Danio rerio ppiab – Peptidyl-prolyl cis-trans isomerase

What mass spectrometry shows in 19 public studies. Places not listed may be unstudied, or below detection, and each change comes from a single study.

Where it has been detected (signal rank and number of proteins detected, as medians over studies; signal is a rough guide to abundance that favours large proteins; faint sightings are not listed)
PAC2 cells — #25 of 6400 (1 study)
endothelial cells — #26 of 2000 (1 study)
telencephalon — #28 of 700 (1 study)
larval trunk — #97 of 5700 (1 study)
tectum and habenula — #35 of 720 (1 study)
medulla oblongata — #37 of 580 (1 study)
liver — #100 of 3000 (2 studies, 46 to 150)
atrium — #140 of 5300 (1 study)
ventricle — #160 of 5000 (1 study)
heart ventricle — #55 of 440 (1 study)
eye — #120 of 1700 (2 studies, 82 to 160)
sperm — #200 of 4700 (1 study)
embryo — #180 of 2700 (2 studies, 87 to 260)
testis — #150 of 1100 (1 study)
heart — #160 of 1200 (1 study)
heart atrium — #160 of 830 (1 study)
gut — #180 of 480 (1 study)
larva — #560 of 1300 (1 study)

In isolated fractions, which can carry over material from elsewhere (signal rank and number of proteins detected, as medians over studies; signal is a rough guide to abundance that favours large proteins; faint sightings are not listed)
lens, cortex — #110 of 1600 (1 study)
brain, myelin — #82 of 480 (1 study)
lens, nucleus — #180 of 1500 (1 study)

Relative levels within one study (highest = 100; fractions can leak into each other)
fractions of heart ventricle: whole 100, half-decellularized extracellular matrix 25